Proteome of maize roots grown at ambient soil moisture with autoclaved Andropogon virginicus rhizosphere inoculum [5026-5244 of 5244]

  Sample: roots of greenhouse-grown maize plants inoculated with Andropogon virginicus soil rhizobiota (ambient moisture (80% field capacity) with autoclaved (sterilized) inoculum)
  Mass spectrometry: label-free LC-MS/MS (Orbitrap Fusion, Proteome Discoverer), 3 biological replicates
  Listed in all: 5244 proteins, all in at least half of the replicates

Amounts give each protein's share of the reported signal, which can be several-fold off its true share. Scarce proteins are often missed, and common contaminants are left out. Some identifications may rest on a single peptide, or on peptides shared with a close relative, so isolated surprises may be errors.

5026. B7ZXP5 – Paramyosin — 1.6 ppm
5027. LOC100283126 – COP9 signalosome complex subunit 6 — 1.6 ppm
5028. At3g08860_3 – submitted name: Alanine--glyoxylate aminotransferase 2 3, mitochondrial — 1.6 ppm
5029. Zm00014a_021523 – HVA22-like protein — 1.6 ppm
5030. HHT1_6 – submitted name: Omega-hydroxypalmitate O-feruloyl transferase — 1.6 ppm
5031. ZEAMMB73_Zm00001d043469 – submitted name: Trehalose-6-phosphate synthase7 — 1.6 ppm
5032. ZEAMMB73_Zm00001d039856 – Very-long-chain (3R)-3-hydroxyacyl-CoA dehydratase — 1.6 ppm
5033. LOC100274469 – Non-specific lipid-transfer protein — 1.5 ppm
5034. LOC100283685 – Purple acid phosphatase — 1.5 ppm
5035. ZEAMMB73_Zm00001d053305 – submitted name: Steroid nuclear receptor ligand-binding — 1.5 ppm
5036. psbH – Photosystem II reaction center protein H — 1.5 ppm
5037. ZEAMMB73_Zm00001d022271 – Dirigent protein — 1.5 ppm
5038. Zm00014a_023267 – Uncharacterized protein — 1.5 ppm
5039. ZEAMMB73_Zm00001d007907 – submitted name: D-lactate dehydrogenase [cytochrome] mitochondrial — 1.5 ppm
5040. B4FR92 – SAM domain-containing protein — 1.5 ppm
5041. LOC541645 – submitted name: Cell division topological specificity factor homolog chloroplastic — 1.5 ppm
5042. ZEAMMB73_Zm00001d048217 – Component of oligomeric Golgi complex 8 — 1.5 ppm
5043. LOC113475843 – Clathrin light chain — 1.5 ppm
5044. LOC100272868 – submitted name: Putative cinnamyl alcohol dehydrogenase 6 — 1.5 ppm
5045. ZEAMMB73_Zm00001d011821 – submitted name: Copine (Calcium-dependent phospholipid-binding protein) family — 1.5 ppm
5046. ZEAMMB73_Zm00001d031580 – submitted name: RPM1-interacting protein 4 — 1.5 ppm
5047. LOC100275773 – TBCC domain-containing protein 1 — 1.5 ppm
5048. LOC542224 – submitted name: Calcium dependent protein kinase5 — 1.5 ppm
5049. Zm00014a_006202 – Uncharacterized protein — 1.5 ppm
5050. A0A3L6EZA4 – CCT-alpha — 1.5 ppm
5051. B6TR31 – submitted name: Dihydroflavonol-4-reductase — 1.5 ppm
5052. ZEAMMB73_Zm00001d052990 – submitted name: Cysteine-rich receptor-like protein kinase 6 — 1.5 ppm
5053. LOC103638597 – submitted name: Coronatine-insensitive protein 1 — 1.5 ppm
5054. ZEAMMB73_Zm00001d025325 – Uncharacterized protein — 1.5 ppm
5055. B6SHD7 – submitted name: SNARE-interacting protein KEULE — 1.5 ppm
5056. LOC100274836 – Uncharacterized protein — 1.5 ppm
5057. Os08g0231400_1 – Germin-like protein — 1.5 ppm
5058. LRR-RLK_0 – submitted name: Putative leucine-rich repeat receptor-like serine/threonine-protein kinase — 1.4 ppm
5059. A0A3L6DIQ7 – submitted name: Mitochondrial import receptor subunit TOM40-1 — 1.4 ppm
5060. LOC100381681 – submitted name: Site-determining protein — 1.4 ppm
5061. ZEAMMB73_Zm00001d011218 – Chlorophyll a-b binding protein, chloroplastic — 1.4 ppm
5062. B6T780 – submitted name: Saposin-like type B, region 1 family protein — 1.4 ppm
5063. B6SUU1 – submitted name: Tropinone reductase 2 — 1.4 ppm
5064. ZEAMMB73_Zm00001d011904 – submitted name: Vesicle-associated protein 2-2 — 1.4 ppm
5065. MGD – Monogalactosyldiacylglycerol synthase — 1.4 ppm
5066. Zm00014a_033882 – Glucose-6-phosphate 1-dehydrogenase — 1.4 ppm
5067. ZEAMMB73_Zm00001d006108 – submitted name: Hydroxyproline-rich glycoprotein family protein — 1.4 ppm
5068. LOC100193753 – submitted name: Alpha/beta-Hydrolases superfamily protein — 1.4 ppm
5069. LOC100278864 – Uncharacterized protein — 1.4 ppm
5070. At2g39020_1 – submitted name: Putative acetyltransferase NATA1-like — 1.4 ppm
5071. LOC100192789 – PRA1 family protein — 1.4 ppm
5072. ZEAMMB73_Zm00001d010556 – submitted name: Tudor/PWWP/MBT superfamily protein — 1.4 ppm
5073. LOC103625728 – MICOS complex subunit Mic10 — 1.4 ppm
5074. B6T1V9 – Vacuolar ATPase assembly integral membrane protein VMA21 homolog — 1.4 ppm
5075. 3BETAHSD – Reticulon-like protein — 1.4 ppm
5076. LOC100193969 – Sirohydrochlorin ferrochelatase, chloroplastic — 1.4 ppm
5077. LOC100279096 – submitted name: Seed maturation protein — 1.4 ppm
5078. LOC100382733 – submitted name: Alpha/beta-Hydrolases superfamily protein — 1.4 ppm
5079. ZEAMMB73_Zm00001d017303 – submitted name: Regulator of nonsense transcripts UPF2 — 1.4 ppm
5080. Uqcc1 – submitted name: Ubiquinol-cytochrome-c reductase complex assembly factor 1 — 1.3 ppm
5081. LOC100283739 – submitted name: Coiled-coil domain-containing protein 25 — 1.3 ppm
5082. LOC541828 – Glutathione transferase — 1.3 ppm
5083. LOC100285952 – Mitogen-activated protein kinase — 1.3 ppm
5084. LOC100273564 – F-actin-capping protein subunit alpha — 1.3 ppm
5085. LOC100273318 – Uncharacterized protein — 1.3 ppm
5086. Zm00014a_022731 – P-loop containing nucleoside triphosphate hydrolase superfamily protein — 1.3 ppm
5087. C28H8.4 – submitted name: Putative ER lumen protein-retaining receptor C28H8.4 — 1.3 ppm
5088. LOC100275998 – submitted name: SWIB/MDM2 domain superfamily protein — 1.3 ppm
5089. LOC100272723 – DUF1421 domain-containing protein — 1.3 ppm
5090. LOC542500 – submitted name: Centromeric histone H3 — 1.3 ppm
5091. ZEAMMB73_Zm00001d033795 – submitted name: Dihydroxyacetone kinase — 1.3 ppm
5092. LOC103653404 – submitted name: Clavaminate synthase-like protein — 1.3 ppm
5093. ZEAMMB73_Zm00001d033847 – Protein kinase domain-containing protein — 1.3 ppm
5094. CML27_2 – submitted name: Putative calcium-binding protein CML27 — 1.3 ppm
5095. LOC100502326 – Phosphopyruvate hydratase — 1.3 ppm
5096. ZEAMMB73_Zm00001d036337 – submitted name: DNA-binding protein RHL1 — 1.3 ppm
5097. ZEAMMB73_Zm00001d043091 – submitted name: Leucine-rich repeat protein kinase family protein — 1.3 ppm
5098. B6TQ67 – submitted name: Pro-resilin — 1.3 ppm
5099. ZEAMMB73_Zm00001d041389 – submitted name: RNA polymerase I specific transcription initiation factor RRN3 protein — 1.3 ppm
5100. LOC103639061 – submitted name: Putative ubiquitin conjugation factor E4 — 1.3 ppm
5101. LOC103625869 – submitted name: Cytochrome P450 CYP81A9 — 1.3 ppm
5102. Zm00014a_017255 – DUF6598 domain-containing protein — 1.3 ppm
5103. ZEAMMB73_Zm00001d031344 – Induced stolen tip protein TUB8 — 1.2 ppm
5104. LOC100272501 – submitted name: Mitochondrial transcription termination factor family protein — 1.2 ppm
5105. B4FDV6 – mRNA_cap_C domain-containing protein — 1.2 ppm
5106. LOC100285117 – Peptidylprolyl isomerase — 1.2 ppm
5107. ZEAMMB73_Zm00001d053280 – Uncharacterized protein — 1.2 ppm
5108. OsI_14861_0 – submitted name: Senescence-specific cysteine protease SAG39 — 1.2 ppm
5109. ZEAMMB73_Zm00001d049533 – submitted name: SPFH/Band 7/PHB domain-containing membrane-associated protein family — 1.2 ppm
5110. A0A1X7YIP4 – Pescadillo homolog — 1.2 ppm
5111. LOC100286066 – submitted name: Tankyrase 1 — 1.2 ppm
5112. B6TCM6 – Nup54 domain-containing protein — 1.2 ppm
5113. PEX14_2 – Peroxin-14 — 1.2 ppm
5114. ZEAMMB73_Zm00001d021574 – submitted name: Protein LAZ1 — 1.2 ppm
5115. LOC100193256 – submitted name: Subtilisin-like serine endopeptidase family protein — 1.1 ppm
5116. ZEAMMB73_Zm00001d008245 – submitted name: 60S ribosomal protein L30 — 1.1 ppm
5117. B6TWZ9 – submitted name: HEAT repeat family protein — 1.1 ppm
5118. PAM16L2_0 – submitted name: Mitochondrial import inner membrane translocase subunit PAM16 like 2 — 1.1 ppm
5119. ZEAMMB73_Zm00001d013274 – submitted name: Putative helicase MAGATAMA 3 — 1.1 ppm
5120. B6UH36 – Uncharacterized protein — 1.1 ppm
5121. LOC100384323 – submitted name: Putative receptor-like protein kinase family protein — 1.1 ppm
5122. At4g34480_2 – Glucan endo-1,3-beta-D-glucosidase — 1.1 ppm
5123. B6TL28 – 60S ribosomal protein L29 — 1.1 ppm
5124. LOC103654563 – submitted name: Protein TPLATE — 1.1 ppm
5125. B6T7U7 – submitted name: Mitochondrial inner membrane protease subunit 1 — 1.1 ppm
5126. A0A1D6FDW9 – submitted name: Surfeit locus protein 5 — 1.1 ppm
5127. ZEAMMB73_Zm00001d044673 – submitted name: Sterol 14-demethylase — 1.1 ppm
5128. LOC103633393 – submitted name: Pentatricopeptide repeat-containing protein mitochondrial — 1.1 ppm
5129. LOC100192876 – submitted name: Putative cytochrome P450 superfamily protein — 1.1 ppm
5130. LOC100272943 – AT-hook motif nuclear-localized protein — 1 ppm
5131. ZEAMMB73_Zm00001d023261 – submitted name: Putative sugar phosphate/phosphate translocator — 1 ppm
5132. AHL10_7 – AT-hook motif nuclear-localized protein — 1 ppm
5133. A0A3L6DJS2 – submitted name: Cullin-1 — 1 ppm
5134. POPTR_0012s05040g_1 – Dipeptide epimerase — 1 ppm
5135. TIC32_4 – submitted name: Short-chain dehydrogenase TIC 32, chloroplastic — 1 ppm
5136. ZEAMMB73_Zm00001d023216 – submitted name: HXXXD-type acyl-transferase family protein — 1 ppm
5137. ZEAMMB73_Zm00001d037342 – submitted name: Putative DUF26 domain family protein — 1 ppm
5138. A0A3L6EXP6 – submitted name: Testis-expressed protein 2 — 1 ppm
5139. ZEAMMB73_Zm00001d048463 – submitted name: Hemolysin — 1 ppm
5140. B6T8A7 – Uncharacterized protein — 0.99 ppm
5141. LOC103636059 – submitted name: Putative leucine-rich repeat receptor-like protein kinase family protein — 0.99 ppm
5142. CBL3 – submitted name: Calcineurin B-like protein — 0.98 ppm
5143. LOC100194378 – submitted name: Constitutive photomorphogenesis protein 10 — 0.98 ppm
5144. LOC100284073 – submitted name: Putative uridine nucleosidase 2 — 0.97 ppm
5145. ZEAMMB73_Zm00001d026543 – submitted name: Putative plastid-lipid-associated protein 13 chloroplastic — 0.97 ppm
5146. A0A1X7YG85 – HECT domain-containing protein — 0.97 ppm
5147. ZEAMMB73_Zm00001d041831 – submitted name: DNA binding protein — 0.97 ppm
5148. B6TFD9 – submitted name: 50S ribosomal protein L3-2 — 0.96 ppm
5149. Zm00014a_002567 – submitted name: Plastidic glucose transporter 4 — 0.95 ppm
5150. B6THP3 – submitted name: Transcription factor PosF21 — 0.95 ppm
5151. C0PC41 – KH type-2 domain-containing protein — 0.95 ppm
5152. LOC606446 – Glycosyltransferases — 0.94 ppm
5153. LOC100285700 – submitted name: Peroxisomal membrane carrier protein — 0.94 ppm
5154. ZEAMMB73_Zm00001d026451 – submitted name: Myosin heavy chain-related — 0.93 ppm
5155. C0PN11 – RING-type domain-containing protein — 0.91 ppm
5156. ZEAMMB73_Zm00001d016856 – submitted name: Calmodulin binding protein1 — 0.91 ppm
5157. LOC100277083 – submitted name: Cysteine-rich TM module stress tolerance protein — 0.9 ppm
5158. TRX-X_0 – submitted name: Thioredoxin X, chloroplastic — 0.9 ppm
5159. C4J713 – F-box protein SKIP22 — 0.9 ppm
5160. KSL4 – Dolabradiene synthase KSL4, chloroplastic — 0.9 ppm
5161. ZEAMMB73_Zm00001d025412 – Nicotinate phosphoribosyltransferase — 0.89 ppm
5162. A0A3L6ERC9 – submitted name: Biotin--protein ligase 1, chloroplastic — 0.87 ppm
5163. ZEAMMB73_Zm00001d042767 – submitted name: Glucan endo-13-beta-glucosidase 14 — 0.87 ppm
5164. DAAT_0 – submitted name: D-amino-acid transaminase, chloroplastic — 0.87 ppm
5165. LOC100281806 – submitted name: Heat shock cognate 70 kDa protein 2 — 0.87 ppm
5166. ZEAMMB73_Zm00001d038359 – PRA1 family protein — 0.86 ppm
5167. ZEAMMB73_Zm00001d035817 – submitted name: Protein kinase superfamily protein with octicosapeptide/Phox/Bem1p domain — 0.85 ppm
5168. AGD14_6 – submitted name: Putative ADP-ribosylation factor GTPase-activating protein AGD14 — 0.85 ppm
5169. LOC103626019 – submitted name: Osmotin-like protein OSM34 — 0.84 ppm
5170. ALY1_0 – submitted name: THO complex subunit 4A — 0.84 ppm
5171. B6TN77 – submitted name: Dehydrin COR410 — 0.82 ppm
5172. ZEAMMB73_Zm00001d018535 – submitted name: Brick1 — 0.82 ppm
5173. SNUPN – Snurportin-1 — 0.82 ppm
5174. B6U3R7 – Membrane-anchored ubiquitin-fold protein — 0.82 ppm
5175. PDS5B – submitted name: Sister chromatid cohesion protein PDS5 B — 0.81 ppm
5176. ZEAMMB73_Zm00001d046538 – submitted name: Sec14p-like phosphatidylinositol transfer family protein — 0.81 ppm
5177. B6T5P4 – submitted name: Dnajc2 protein — 0.8 ppm
5178. B6TDR2 – Glycosyltransferase — 0.79 ppm
5179. UGT83A1_3 – submitted name: UDP-glycosyltransferase 83A1 — 0.79 ppm
5180. B6TUD6 – submitted name: Alpha-taxilin — 0.78 ppm
5181. ZEAMMB73_Zm00001d049425 – Germin-like protein — 0.78 ppm
5182. C4J590 – Transket_pyr domain-containing protein — 0.78 ppm
5183. PHT1-11 – H(+)/Pi cotransporter — 0.77 ppm
5184. UGT88B1_9 – submitted name: UDP-glycosyltransferase 88B1 — 0.77 ppm
5185. ZEAMMB73_Zm00001d044022 – submitted name: Seed maturation protein PM41 — 0.77 ppm
5186. ZEAMMB73_Zm00001d045076 – submitted name: Serine/arginine-rich splicing factor RSZ22 — 0.74 ppm
5187. ZEAMMB73_Zm00001d014200 – AvrRpt-cleavage domain-containing protein — 0.74 ppm
5188. mp1 – submitted name: WD repeat-containing protein LWD1 — 0.73 ppm
5189. LOC100383931 – submitted name: Dynamin-related protein 3A — 0.73 ppm
5190. OMT2_1 – submitted name: Putative O-methyltransferase 2 — 0.73 ppm
5191. RH2 – submitted name: Putative RH2 protein — 0.72 ppm
5192. LOC100279376 – Nudix hydrolase domain-containing protein — 0.72 ppm
5193. PURA – Adenylosuccinate synthetase, chloroplastic — 0.72 ppm
5194. A0A317YDM2 – submitted name: Proline-rich protein DC2.15 — 0.72 ppm
5195. LOC103639304 – Histone H2B — 0.7 ppm
5196. PMP22_1 – submitted name: Peroxisomal membrane protein PMP22 — 0.7 ppm
5197. Zm00014a_041468 – Phosphotransferase — 0.68 ppm
5198. UBA3_0 – E1 ubiquitin-activating enzyme — 0.67 ppm
5199. ZEAMMB73_Zm00001d011243 – submitted name: Coiled-coil domain-containing protein — 0.67 ppm
5200. A0A5H1ZRW3 – submitted name: Uncharacterized protein — 0.67 ppm
5201. C0PJ63 – Myb/SANT-like DNA-binding domain-containing protein — 0.67 ppm
5202. At2g22425_1 – submitted name: Putative signal peptidase complex subunit 1 — 0.66 ppm
5203. LOC103639113 – submitted name: Flavonoid 3'-monooxygenase — 0.66 ppm
5204. LOC103642133 – submitted name: Ripening-related protein 3 — 0.65 ppm
5205. LOC103654365 – Dirigent protein — 0.63 ppm
5206. B6TT47 – Uncharacterized protein — 0.62 ppm
5207. B6U5C3 – submitted name: AGG2 — 0.61 ppm
5208. rps7 – Small ribosomal subunit protein uS7m — 0.61 ppm
5209. ZEAMMB73_Zm00001d029233 – Uncharacterized protein — 0.6 ppm
5210. ZEAMMB73_Zm00001d011680 – submitted name: RNA polymerase II transcriptional coactivator KELP — 0.59 ppm
5211. LOC100381289 – Uncharacterized protein — 0.58 ppm
5212. OsI_14861_9 – submitted name: Senescence-specific cysteine protease SAG39 — 0.57 ppm
5213. PEP_0 – submitted name: RNA-binding KH domain-containing protein PEPPER — 0.54 ppm
5214. Zm00014a_004507 – submitted name: Phosphoenolpyruvate/phosphate translocator 1, chloroplastic — 0.53 ppm
5215. B6T2H5 – submitted name: Amino acid selective channel protein — 0.51 ppm
5216. LOC100384739 – submitted name: Putative nucleolar protein 5-1 — 0.5 ppm
5217. ZEAMMB73_Zm00001d047015 – submitted name: DnaJ homolog subfamily C GRV2 — 0.5 ppm
5218. EMB5 – submitted name: Late embryogenesis abundant protein — 0.49 ppm
5219. B6T125 – submitted name: COX VIIa-like protein — 0.49 ppm
5220. LOC100501564 – submitted name: Proline-rich receptor-like protein kinase PERK4 — 0.49 ppm
5221. ZEAMMB73_Zm00001d027367 – submitted name: Pyrimidine deaminase1 — 0.48 ppm
5222. GO1 – Glycolate oxidase 1 — 0.48 ppm
5223. ZEAMMB73_Zm00001d011756 – submitted name: Protein VTE6 chloroplastic — 0.47 ppm
5224. Zm00014a_036603 – CCT domain-containing protein — 0.45 ppm
5225. B6TIZ8 – Uncharacterized protein — 0.45 ppm
5226. LOC100191576 – Reticulon-like protein — 0.45 ppm
5227. LOC103635432 – submitted name: Putative casein kinase family protein — 0.45 ppm
5228. LOC100382038 – submitted name: Small G protein family protein / RhoGAP family protein — 0.43 ppm
5229. ZEAMMB73_Zm00001d016128 – Seed biotin-containing protein SBP65 — 0.43 ppm
5230. ACBP – submitted name: Acyl-CoA-binding protein — 0.42 ppm
5231. B6TR51 – Uncharacterized ACR, YggU family COG1872 containing protein — 0.39 ppm
5232. A0A3L6DX18 – Glycosyltransferase — 0.38 ppm
5233. EMC1 – ER membrane protein complex subunit 1 — 0.37 ppm
5234. A0A3L6F444 – submitted name: Transcription factor RF2b — 0.35 ppm
5235. LOC100273597 – Cytochrome P450 711A1 — 0.34 ppm
5236. phyB2 – Phytochrome — 0.31 ppm
5237. ZEAMMB73_Zm00001d017174 – Uncharacterized protein — 0.3 ppm
5238. ZEAMMB73_Zm00001d037481 – submitted name: 26S protease regulatory subunit 6A homolog A — 0.29 ppm
5239. ZEAMMB73_Zm00001d045651 – Uncharacterized protein — 0.27 ppm
5240. LOC100274222 – Ubiquitin receptor RAD23 — 0.23 ppm
5241. RER3_0 – submitted name: Protein RETICULATA-RELATED 3, chloroplastic — 0.2 ppm
5242. LOC100192900 – Dihydrolipoamide acetyltransferase component of pyruvate dehydrogenase complex — 0.16 ppm
5243. At3g03980 – submitted name: NADPH-dependent aldehyde reductase-like protein, chloroplastic — 0.15 ppm
5244. Zm00014a_032628 – Uncharacterized protein — 0.029 ppm